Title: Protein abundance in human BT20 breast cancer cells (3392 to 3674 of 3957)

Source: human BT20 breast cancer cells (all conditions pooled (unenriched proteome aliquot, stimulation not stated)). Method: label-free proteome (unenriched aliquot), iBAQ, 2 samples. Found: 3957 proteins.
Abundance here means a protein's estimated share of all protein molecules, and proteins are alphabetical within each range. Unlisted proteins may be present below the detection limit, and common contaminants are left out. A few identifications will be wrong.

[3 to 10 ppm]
  ACBD6 – Acyl-CoA-binding domain-containing protein 6 [Q9BR61]
  AFTPH – Aftiphilin [Q6ULP2]
  ANO6 – Anoctamin-6 [Q4KMQ2]
  ARHGAP10 – Rho GTPase-activating protein 10 [A1A4S6]
  ARHGAP27 – Rho GTPase-activating protein 27 [Q6ZUM4]
  ASRGL1 – Isoaspartyl peptidase/L-asparaginase [Q7L266]
  ATP2C1 – Calcium-transporting ATPase type 2C member 1 [P98194]
  ATP6V0A1 – V-type proton ATPase 116 kDa subunit a 1 [Q93050]
  CDC123 – Translation initiation factor eIF2 assembly protein [O75794]
  CHMP7 – Charged multivesicular body protein 7 [Q8WUX9]
  CKAP2 – Cytoskeleton-associated protein 2 [Q8WWK9]
  CLASP2 – CLIP-associating protein 2 [O75122]
  CLIC6 – Chloride intracellular channel protein 6 [Q96NY7]
  CNOT10 – CCR4-NOT transcription complex subunit 10 [Q9H9A5]
  COG1 – Conserved oligomeric Golgi complex subunit 1 [Q8WTW3]
  CPD – Carboxypeptidase D [O75976]
  DBN1 – Drebrin [Q16643]
  DOCK1 – Dedicator of cytokinesis protein 1 [Q14185]
  DOCK7 – Dedicator of cytokinesis protein 7 [Q96N67]
  DPYSL5 – Dihydropyrimidinase-related protein 5 [Q9BPU6]
  EGLN3/EGLN1 – Prolyl hydroxylase EGLN3 [Q9H6Z9]
  FAM83H – Protein FAM83H [Q6ZRV2]
  FGD3 – FYVE, RhoGEF and PH domain-containing protein 3 [Q5JSP0]
  FHIP2B – FHF complex subunit HOOK-interacting protein 2B [Q86V87]
  FRK – Tyrosine-protein kinase FRK [P42685]
  IGF1R – Insulin-like growth factor 1 receptor [P08069]
  KANK3 – KN motif and ankyrin repeat domain-containing protein 3 [Q6NY19]
  LIMD1 – LIM domain-containing protein 1 [Q9UGP4]
  MAGED1 – Melanoma-associated antigen D1 [Q9Y5V3]
  MOSPD2 – Motile sperm domain-containing protein 2 [Q8NHP6]
  MTFR1L – Mitochondrial fission regulator 1-like [Q9H019]
  NDUFAF7 – Protein arginine methyltransferase NDUFAF7, mitochondrial [Q7L592]
  PACSIN3 – Protein kinase C and casein kinase substrate in neurons protein 3 [Q9UKS6]
  PALS1 – Protein PALS1 [Q8N3R9]
  PARP14 – Protein mono-ADP-ribosyltransferase PARP14 [Q460N5]
  PCMTD1 – Protein-L-isoaspartate O-methyltransferase domain-containing protein 1 [Q96MG8]
  PLOD2 – Procollagen-lysine,2-oxoglutarate 5-dioxygenase 2 [O00469]
  PPP4R3A – Serine/threonine-protein phosphatase 4 regulatory subunit 3A [Q6IN85]
  PUM1 – Pumilio homolog 1 [Q14671]
  RETSAT – All-trans-retinol 13,14-reductase [Q6NUM9]
  SIGIRR – Single Ig IL-1-related receptor [Q6IA17]
  SLC12A4 – Solute carrier family 12 member 4 [Q9UP95]
  SOS1 – Son of sevenless homolog 1 [Q07889]
  SPTBN2 – Spectrin beta chain, non-erythrocytic 2 [O15020]
  SPTLC2 – Serine palmitoyltransferase 2 [O15270]
  STX3 – Syntaxin-3 [Q13277]
  SUMF1 – Formylglycine-generating enzyme [Q8NBK3]
  TRIM21 – E3 ubiquitin-protein ligase TRIM21 [P19474]
  TRMT2A – tRNA (uracil-5-)-methyltransferase homolog A [Q8IZ69]
  TUBGCP3 – Gamma-tubulin complex component 3 [Q96CW5]
  VPS50 – Syndetin [Q96JG6]
  WNK2 – Serine/threonine-protein kinase WNK2 [Q9Y3S1]

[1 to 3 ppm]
  AAMP – Angio-associated migratory cell protein [Q13685]
  ABI2 – Abl interactor 2 [Q9NYB9]
  ADD3 – Gamma-adducin [Q9UEY8]
  ANAPC1 – Anaphase-promoting complex subunit 1 [Q9H1A4]
  ANAPC7 – Anaphase-promoting complex subunit 7 [Q9UJX3]
  ANKHD1 – Ankyrin repeat and KH domain-containing protein 1 [Q8IWZ3]
  ANLN – Anillin [Q9NQW6]
  AP1G2 – AP-1 complex subunit gamma-like 2 [O75843]
  APP – Amyloid-beta precursor protein [P05067]
  APPL2 – DCC-interacting protein 13-beta [Q8NEU8]
  ARAF – Serine/threonine-protein kinase A-Raf [P10398]
  ARHGEF26 – Rho guanine nucleotide exchange factor 26 [Q96DR7]
  ARID1A – AT-rich interactive domain-containing protein 1A [O14497]
  ARMC6 – Armadillo repeat-containing protein 6 [Q6NXE6]
  ARMC8 – Armadillo repeat-containing protein 8 [Q8IUR7]
  ARMH3 – Armadillo-like helical domain-containing protein 3 [Q5T2E6]
  ASAP1 – Arf-GAP with SH3 domain, ANK repeat and PH domain-containing protein 1 [Q9ULH1]
  ATG16L1 – Autophagy-related protein 16-1 [Q676U5]
  ATPAF2 – ATP synthase mitochondrial F1 complex assembly factor 2 [Q8N5M1]
  BCAS3 – BCAS3 microtubule associated cell migration factor [Q9H6U6]
  BMS1 – Ribosome biogenesis protein BMS1 homolog [Q14692]
  BNIP2 – BCL2/adenovirus E1B 19 kDa protein-interacting protein 2 [Q12982]
  BOP1 – Ribosome biogenesis protein BOP1 [Q14137]
  BRAT1 – Integrator complex assembly factor BRAT1 [Q6PJG6]
  C3 – Complement C3 [P01024]
  C4A/C4B – Complement C4-A [P0C0L4]
  CCDC12 – Coiled-coil domain-containing protein 12 [Q8WUD4]
  CCDC9B – Coiled-coil domain-containing protein 9B [Q6ZUT6]
  CCM2 – Cerebral cavernous malformations 2 protein [Q9BSQ5]
  CCNO – Cyclin-O [P22674]
  CCZ1/CCZ1B – Vacuolar fusion protein CCZ1 homolog [P86791]
  CDK16 – Cyclin-dependent kinase 16 [Q00536]
  CHAMP1 – Chromosome alignment-maintaining phosphoprotein 1 [Q96JM3]
  CHD2 – Chromodomain-helicase-DNA-binding protein 2 [O14647]
  CHDH – Choline dehydrogenase, mitochondrial [Q8NE62]
  CNOT4 – CCR4-NOT transcription complex subunit 4 [O95628]
  COG4 – Conserved oligomeric Golgi complex subunit 4 [Q9H9E3]
  CP – Ceruloplasmin [P00450]
  CPSF2 – Cleavage and polyadenylation specificity factor subunit 2 [Q9P2I0]
  CRAT – Carnitine O-acetyltransferase [P43155]
  CRYZ – Quinone oxidoreductase [Q08257]
  CSNK1D – Casein kinase I isoform delta [P48730]
  CYP1B1 – Cytochrome P450 1B1 [Q16678]
  D2HGDH – D-2-hydroxyglutarate dehydrogenase, mitochondrial [Q8N465]
  DAG1 – Dystroglycan 1 [Q14118]
  DCLK1 – Serine/threonine-protein kinase DCLK1 [O15075]
  DDX24 – ATP-dependent RNA helicase DDX24 [Q9GZR7]
  DDX59 – Probable ATP-dependent RNA helicase DDX59 [Q5T1V6]
  DNAJC1 – DnaJ homolog subfamily C member 1 [Q96KC8]
  DPH1 – 2-(3-amino-3-carboxypropyl)histidine synthase subunit 1 [Q9BZG8]
  ECT2 – Protein ECT2 [Q9H8V3]
  EHD2 – EH domain-containing protein 2 [Q9NZN4]
  EHHADH – Peroxisomal bifunctional enzyme [Q08426]
  EIF4G3 – Eukaryotic translation initiation factor 4 gamma 3 [O43432]
  EMC8 – ER membrane protein complex subunit 8 [O43402]
  EPS8 – Epidermal growth factor receptor kinase substrate 8 [Q12929]
  ERI3 – ERI1 exoribonuclease 3 [O43414]
  ESRRA/ESRRB – Steroid hormone receptor ERR1 [P11474]
  EXOC8 – Exocyst complex component 8 [Q8IYI6]
  FAHD2A – Oxaloacetate tautomerase FAHD2A, mitochondrial [Q96GK7]
  FAM20B – Glycosaminoglycan xylosylkinase [O75063]
  FBXW9 – F-box/WD repeat-containing protein 9 [Q5XUX1]
  FYCO1 – FYVE and coiled-coil domain-containing protein 1 [Q9BQS8]
  GALC – Galactocerebrosidase [P54803]
  GALT – Galactose-1-phosphate uridylyltransferase [P07902]
  GATAD2A – Transcriptional repressor p66-alpha [Q86YP4]
  GHITM – Growth hormone-inducible transmembrane protein [Q9H3K2]
  GMIP – GEM-interacting protein [Q9P107]
  GRHL2 – Grainyhead-like protein 2 homolog [Q6ISB3]
  GTF2E2 – Transcription initiation factor IIE subunit beta [P29084]
  HK2 – Hexokinase-2 [P52789]
  HOOK1 – Protein Hook homolog 1 [Q9UJC3]
  HPS6 – BLOC-2 complex member HPS6 [Q86YV9]
  HSPA1L – Heat shock 70 kDa protein 1-like [P34931]
  IGF2R – Cation-independent mannose-6-phosphate receptor [P11717]
  IGSF1 – Immunoglobulin superfamily member 1 [Q8N6C5]
  IKBKG – NF-kappa-B essential modulator [Q9Y6K9]
  IMPA1 – Inositol monophosphatase 1 [P29218]
  INTS4 – Integrator complex subunit 4 [Q96HW7]
  IPO11 – Importin-11 [Q9UI26]
  ITGA5 – Integrin alpha-5 [P08648]
  KANK2 – KN motif and ankyrin repeat domain-containing protein 2 [Q63ZY3]
  KCTD12 – BTB/POZ domain-containing protein KCTD12 [Q96CX2]
  KDM4B – Lysine-specific demethylase 4B [O94953]
  KIF11 – Kinesin-like protein KIF11 [P52732]
  KIF23 – Kinesin-like protein KIF23 [Q02241]
  KIF4A – Chromosome-associated kinesin KIF4A [O95239]
  KLRG2 – Killer cell lectin-like receptor subfamily G member 2 [A4D1S0]
  LIMA1 – LIM domain and actin-binding protein 1 [Q9UHB6]
  LSR – Lipolysis-stimulated lipoprotein receptor [Q86X29]
  LYN – Tyrosine-protein kinase Lyn [P07948]
  MAD2L1 – Mitotic spindle assembly checkpoint protein MAD2A [Q13257]
  MAGI3 – Membrane-associated guanylate kinase, WW and PDZ domain-containing protein 3 [Q5TCQ9]
  MAN2A1 – Alpha-mannosidase 2 [Q16706]
  MAOA – Amine oxidase [flavin-containing] A [P21397]
  MAP3K20 – Mitogen-activated protein kinase kinase kinase 20 [Q9NYL2]
  MAP4K5 – Mitogen-activated protein kinase kinase kinase kinase 5 [Q9Y4K4]
  MARK2 – Serine/threonine-protein kinase MARK2 [Q7KZI7]
  MCAT – Malonyl-CoA-acyl carrier protein transacylase, mitochondrial [Q8IVS2]
  MED23 – Mediator of RNA polymerase II transcription subunit 23 [Q9ULK4]
  MED24 – Mediator of RNA polymerase II transcription subunit 24 [O75448]
  MFN2 – Mitofusin-2 [O95140]
  MFSD10 – Major facilitator superfamily domain-containing protein 10 [Q14728]
  MIA3 – Transport and Golgi organization protein 1 homolog [Q5JRA6]
  MMAB – Corrinoid adenosyltransferase MMAB [Q96EY8]
  MMACHC – Cyanocobalamin reductase / alkylcobalamin dealkylase [Q9Y4U1]
  MRPL40 – Large ribosomal subunit protein mL40 [Q9NQ50]
  MTA1 – Metastasis-associated protein MTA1 [Q13330]
  MTM1 – Myotubularin [Q13496]
  MTMR12 – Myotubularin-related protein 12 [Q9C0I1]
  NAA35 – N-alpha-acetyltransferase 35, NatC auxiliary subunit [Q5VZE5]
  NAGLU – Alpha-N-acetylglucosaminidase [P54802]
  NCOA5 – Nuclear receptor coactivator 5 [Q9HCD5]
  NDC80 – Kinetochore protein NDC80 homolog [O14777]
  NDE1 – Nuclear distribution protein nudE homolog 1 [Q9NXR1]
  NDOR1 – NADPH-dependent diflavin oxidoreductase 1 [Q9UHB4]
  NECTIN2 – Nectin-2 [Q92692]
  NHERF2 – Na(+)/H(+) exchange regulatory cofactor NHE-RF2 [Q15599]
  NIPBL – Nipped-B-like protein [Q6KC79]
  NMD3 – 60S ribosomal export protein NMD3 [Q96D46]
  NOC2L – Nucleolar complex protein 2 homolog [Q9Y3T9]
  NUP107 – Nuclear pore complex protein Nup107 [P57740]
  NUP188 – Nucleoporin NUP188 [Q5SRE5]
  OCRL – Inositol polyphosphate 5-phosphatase OCRL [Q01968]
  OSBPL2 – Oxysterol-binding protein-related protein 2 [Q9H1P3]
  OSBPL8 – Oxysterol-binding protein-related protein 8 [Q9BZF1]
  OTUD4 – OTU domain-containing protein 4 [Q01804]
  P4HA2 – Prolyl 4-hydroxylase subunit alpha-2 [O15460]
  PACSIN1 – Protein kinase C and casein kinase substrate in neurons protein 1 [Q9BY11]
  PALLD – Palladin [Q8WX93]
  PAXBP1 – PAX3- and PAX7-binding protein 1 [Q9Y5B6]
  PCDH1 – Protocadherin-1 [Q08174]
  PEX1 – Peroxisomal ATPase PEX1 [O43933]
  PHLDA2 – Pleckstrin homology-like domain family A member 2 [Q53GA4]
  PI4K2B – Phosphatidylinositol 4-kinase type 2-beta [Q8TCG2]
  PIK3CB – Phosphatidylinositol 4,5-bisphosphate 3-kinase catalytic subunit beta isoform [P42338]
  PIK3R4 – Phosphoinositide 3-kinase regulatory subunit 4 [Q99570]
  PIKFYVE – 1-phosphatidylinositol 3-phosphate 5-kinase [Q9Y2I7]
  PLA2G4B/JMJD7 – Cytosolic phospholipase A2 beta [P0C869]
  PLD3 – 5'-3' exonuclease PLD3 [Q8IV08]
  PML – Protein PML [P29590]
  PNKP – Bifunctional polynucleotide phosphatase/kinase [Q96T60]
  PNO1 – RNA-binding protein PNO1 [Q9NRX1]
  POLD3 – DNA polymerase delta subunit 3 [Q15054]
  PPFIA1 – Liprin-alpha-1 [Q13136]
  PPFIBP1 – Liprin-beta-1 [Q86W92]
  PPIL4 – Peptidyl-prolyl cis-trans isomerase-like 4 [Q8WUA2]
  PPIP5K2 – Inositol hexakisphosphate and diphosphoinositol-pentakisphosphate kinase 2 [O43314]
  PPP1R21 – Protein phosphatase 1 regulatory subunit 21 [Q6ZMI0]
  PPP6R1 – Serine/threonine-protein phosphatase 6 regulatory subunit 1 [Q9UPN7]
  PREPL – Prolyl endopeptidase-like [Q4J6C6]
  PRKD2 – Serine/threonine-protein kinase D2 [Q9BZL6]
  PRPF18 – Pre-mRNA-splicing factor 18 [Q99633]
  PRPF3 – U4/U6 small nuclear ribonucleoprotein Prp3 [O43395]
  PSME4 – Proteasome activator complex subunit 4 [Q14997]
  PTGIS – Prostacyclin synthase [Q16647]
  PTPN2 – Tyrosine-protein phosphatase non-receptor type 2 [P17706]
  PTPRK – Receptor-type tyrosine-protein phosphatase kappa [Q15262]
  PXDN – Peroxidasin homolog [Q92626]
  RAB27A – Ras-related protein Rab-27A [P51159]
  RAB32 – Ras-related protein Rab-32 [Q13637]
  RAMAC – RNA guanine-N7 methyltransferase activating subunit [Q9BTL3]
  RANBP2 – E3 SUMO-protein ligase RanBP2 [P49792]
  RAP2B/RAP2A – Ras-related protein Rap-2b [P61225]
  RBM28 – RNA-binding protein 28 [Q9NW13]
  RBM42 – RNA-binding protein 42 [Q9BTD8]
  RHOT1 – Mitochondrial Rho GTPase 1 [Q8IXI2]
  RICTOR – Rapamycin-insensitive companion of mTOR [Q6R327]
  RIOK1 – Serine/threonine-protein kinase RIO1 [Q9BRS2]
  RIPK1 – Receptor-interacting serine/threonine-protein kinase 1 [Q13546]
  RMDN3 – Regulator of microtubule dynamics protein 3 [Q96TC7]
  RPRD1A – Regulation of nuclear pre-mRNA domain-containing protein 1A [Q96P16]
  RPS6KA4 – Ribosomal protein S6 kinase alpha-4 [O75676]
  RPS6KA5 – Ribosomal protein S6 kinase alpha-5 [O75582]
  RPTOR – Regulatory-associated protein of mTOR [Q8N122]
  RTL8C/RTL8A/RTL8B – Retrotransposon Gag-like protein 8C [A6ZKI3]
  RUFY2 – RUN and FYVE domain-containing protein 2 [Q8WXA3]
  SAMD9 – Sterile alpha motif domain-containing protein 9 [Q5K651]
  SBNO1 – Protein strawberry notch homolog 1 [A3KN83]
  SCAF8 – SR-related and CTD-associated factor 8 [Q9UPN6]
  SCARB1 – Scavenger receptor class B member 1 [Q8WTV0]
  SCYL3 – Protein-associating with the carboxyl-terminal domain of ezrin [Q8IZE3]
  SELENOO – Protein adenylyltransferase SelO, mitochondrial [Q9BVL4]
  SERPINB9 – Serpin B9 [P50453]
  SFSWAP – Splicing factor, suppressor of white-apricot homolog [Q12872]
  SH3PXD2A – SH3 and PX domain-containing protein 2A [Q5TCZ1]
  SHARPIN – Sharpin [Q9H0F6]
  SLC25A40 – Mitochondrial glutathione transporter SLC25A40 [Q8TBP6]
  SLMAP – Sarcolemmal membrane-associated protein [Q14BN4]
  SLTM – SAFB-like transcription modulator [Q9NWH9]
  SMARCC1 – SWI/SNF complex subunit SMARCC1 [Q92922]
  SNX15 – Sorting nexin-15 [Q9NRS6]
  SRA1 – Steroid receptor RNA activator 1 [Q9HD15]
  STK39 – STE20/SPS1-related proline-alanine-rich protein kinase [Q9UEW8]
  SUPT6H – Transcription elongation factor SPT6 [Q7KZ85]
  SURF6 – Surfeit locus protein 6 [O75683]
  SYNE2 – Nesprin-2 [Q8WXH0]
  SYTL4 – Synaptotagmin-like protein 4 [Q96C24]
  TBC1D10A – TBC1 domain family member 10A [Q9BXI6]
  TCAF1 – TRPM8 channel-associated factor 1 [Q9Y4C2]
  TCOF1 – Treacle protein [Q13428]
  TLK1 – Serine/threonine-protein kinase tousled-like 1 [Q9UKI8]
  TMEM63B – Mechanosensitive cation channel TMEM63B [Q5T3F8]
  TMTC3 – Protein O-mannosyl-transferase TMTC3 [Q6ZXV5]
  TNPO2 – Transportin-2 [O14787]
  TOP2A – DNA topoisomerase 2-alpha [P11388]
  TOP2B – DNA topoisomerase 2-beta [Q02880]
  TP53BP2 – Apoptosis-stimulating of p53 protein 2 [Q13625]
  TRAPPC12 – Trafficking protein particle complex subunit 12 [Q8WVT3]
  TRIM24 – Transcription intermediary factor 1-alpha [O15164]
  TRIP11 – Thyroid receptor-interacting protein 11 [Q15643]
  TTC17 – Tetratricopeptide repeat protein 17 [Q96AE7]
  TTC28 – Tetratricopeptide repeat protein 28 [Q96AY4]
  TTI2 – TELO2-interacting protein 2 [Q6NXR4]
  TUBB4A – Tubulin beta-4A chain [P04350]
  UAP1L1 – UDP-N-acetylhexosamine pyrophosphorylase-like protein 1 [Q3KQV9]
  UBR7 – Putative E3 ubiquitin-protein ligase UBR7 [Q8N806]
  UBTF – Nucleolar transcription factor 1 [P17480]
  USP4 – Ubiquitin carboxyl-terminal hydrolase 4 [Q13107]
  UTRN – Utrophin [P46939]
  VCPIP1 – Deubiquitinating protein VCPIP1 [Q96JH7]
  VWA8 – von Willebrand factor A domain-containing protein 8 [A3KMH1]
  WDHD1 – WD repeat and HMG-box DNA-binding protein 1 [O75717]
  WDR11 – WD repeat-containing protein 11 [Q9BZH6]
  XAB2 – Pre-mRNA-splicing factor SYF1 [Q9HCS7]
  YLPM1 – YLP motif-containing protein 1 [P49750]
  YTHDC1 – YTH domain-containing protein 1 [Q96MU7]
  ZFYVE21 – Zinc finger FYVE domain-containing protein 21 [Q9BQ24]
  ZMYM2 – Zinc finger MYM-type protein 2 [Q9UBW7]
  ZNFX1 – NFX1-type zinc finger-containing protein 1 [Q9P2E3]
  ZNG1A/ZNG1B – Zinc-regulated GTPase metalloprotein activator 1A [Q9BRT8]